TG 60:6

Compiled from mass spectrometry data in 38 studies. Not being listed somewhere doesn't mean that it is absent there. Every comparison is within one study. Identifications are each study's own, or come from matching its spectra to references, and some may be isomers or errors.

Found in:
- blood plasma (Homo sapiens)  7 studies
- liver (Mus musculus)  6 studies
- blood serum (Homo sapiens)  4 studies
- Huh-7 Lok cells (Homo sapiens)  2 studies
- skeletal muscle (Mus musculus)  2 studies
- blood plasma (Rattus norvegicus)  2 studies
- Huh7 cells (Homo sapiens)  1 study
- subcutaneous adipose tissue (Homo sapiens)  1 study
- GSC 8-11 cells (Homo sapiens)  1 study
- BT-549 cells (Homo sapiens)  1 study
- prostate (Homo sapiens)  1 study
- hepatocytes (Homo sapiens)  1 study
- Hep3B cells (Homo sapiens)  1 study
- A549 cells (Homo sapiens)  1 study
- sciatic nerve (Mus musculus)  1 study
- epididymal adipose tissue (Mus musculus)  1 study
- kidney (Mus musculus)  1 study
- heart (Mus musculus)  1 study
- inguinal adipose tissue (Mus musculus)  1 study
- perigonadal adipose tissue (Mus musculus)  1 study
- blood plasma (Mus musculus)  1 study
- supraspinatus muscle (Rattus norvegicus)  1 study
- distal colon (Rattus norvegicus)  1 study
- liver (Rattus norvegicus)  1 study
- blood serum (Rattus norvegicus)  1 study
- fruit (Solanum lycopersicum)  1 study

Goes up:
- 20% FBS vs 10% FBS, in human A549 lung adenocarcinoma cells: 2.3× (n=6)
- GLA-rich borage oil meal vs control fat meal, both at 2 h, in blood plasma of healthy adults in a meal-challenge crossover study: 9.2× (n=20)
- GLA-rich borage oil meal vs control fat meal, both at 4 h, in blood plasma of healthy adults in a meal-challenge crossover study: 8.4× (n=20)
- 2 h after GLA-rich meal vs fasting baseline, in blood plasma of healthy adults in a meal-challenge crossover study: 11× (n=22)
- 2 h vs 0 h after a gamma-linolenic acid (borage oil) meal, in blood plasma of healthy adult volunteers: 11× (n=22)
- 4 h vs 0 h after a gamma-linolenic acid (borage oil) meal, in blood plasma of healthy adult volunteers: 9.8× (n=22)
- gamma-linolenic acid (borage oil) meal vs control-fat meal, 2 h after the meal, in blood plasma of healthy adult volunteers: 9.3× (n=20)
- gamma-linolenic acid (borage oil) meal vs control-fat meal, 4 h after the meal, in blood plasma of healthy adult volunteers: 11× (n=20)
- 2 h after GLA-rich borage oil meal vs before the meal, in blood plasma of healthy adults: 8.4× (n=22)
- 4 h after GLA-rich borage oil meal vs before the meal, in blood plasma of healthy adults: 7.3× (n=22)
- GLA-rich borage oil meal vs control fat meal, both 2 h after the meal, in blood plasma of healthy adults: 7.2× (n=20)
- GLA-rich borage oil meal vs control fat meal, both 4 h after the meal, in blood plasma of healthy adults: 6.3× (n=20)
- 2 h vs 0 h after gamma-linolenic acid fat meal, in blood plasma of healthy adults: 14× (n=22)
- 4 h vs 0 h after gamma-linolenic acid fat meal, in blood plasma of healthy adults: 12× (n=22)
- gamma-linolenic acid fat meal vs control fat meal, 2 h after the meal, in blood plasma of healthy adults: 9.9× (n=20)
- gamma-linolenic acid fat meal vs control fat meal, 4 h after the meal, in blood plasma of healthy adults: 9.2× (n=20)
- GLA fat meal (2 h) vs control fat meal (2 h), in blood plasma of healthy adult volunteers: 53× (n=20)
- GLA fat meal (4 h) vs control fat meal (4 h), in blood plasma of healthy adult volunteers: 45× (n=20)
- 2 h after GLA fat meal vs baseline, in blood plasma of healthy adult volunteers: 56× (n=22)
- 4 h after GLA fat meal vs baseline, in blood plasma of healthy adult volunteers: 48× (n=22)
- 2 h vs 0 h after gamma-linolenic acid fat meal, in blood plasma of healthy adult humans: 18× (n=22)
- 4 h vs 0 h after gamma-linolenic acid fat meal, in blood plasma of healthy adult humans: 16× (n=22)
- gamma-linolenic acid fat meal vs control fat meal, at 2 h, in blood plasma of healthy adult humans: 12× (n=20)
- gamma-linolenic acid fat meal vs control fat meal, at 4 h, in blood plasma of healthy adult humans: 14× (n=20)
- GLA-rich borage oil meal vs control fat meal, 2 h after the meal, in blood plasma of healthy adults: 13× (n=20)
- GLA-rich borage oil meal vs control fat meal, 4 h after the meal, in blood plasma of healthy adults: 11× (n=20)
- 2 h after GLA-rich borage oil meal vs before the meal, in blood plasma of healthy adults: 15× (n=22)
- 4 h after GLA-rich borage oil meal vs before the meal, in blood plasma of healthy adults: 12× (n=22)
- gamma-linolenic acid (borage oil) meal vs control fat meal, both at 2 h, in blood plasma of healthy adults: 9× (n=20)
- gamma-linolenic acid (borage oil) meal vs control fat meal, both at 4 h, in blood plasma of healthy adults: 11× (n=20)
- 4 h after gamma-linolenic acid (borage oil) meal vs before the meal, in blood plasma of healthy adults: 7.7× (n=22)
- after meal vs before meal, control low-fat diet, in blood plasma of rats fed a low-fat control diet: 1.7× (n=10)
- high-fat diet vs low-fat control diet, before meal, in blood plasma of rats fed a high-fat diet vs blood plasma of rats fed a low-fat control diet: 2.2× (n=10)
- oleic acid (24 h) vs basal medium, in wild-type PNPLA3 cells, in human Hep3B cells expressing wild-type PNPLA3: 4.5× (n=12)
- oleic acid (24 h) vs basal medium, in PNPLA3(I148M) cells, in human Hep3B cells expressing PNPLA3(I148M): 3.7× (n=12)
- TM6SF2 overexpression vs empty vector, in human Huh-7 Lok hepatoma cells, grown in delipidated serum medium: 1.5× (n=3)
- 60 days after rotator cuff tear vs before tear, in left supraspinatus muscle of rats: 4.6× (n=5)

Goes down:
- myriocin vs no myriocin, both on trans-unsaturated high-fat diet, in blood plasma of Ldlr-/- mice fed a high-fat diet enriched in trans unsaturated fatty acids: 1.8× (n=10)
- repeated closed-head impacts vs sham, 4 h after, in serum of adult male and female Sprague-Dawley rats: 2.3× (n=11)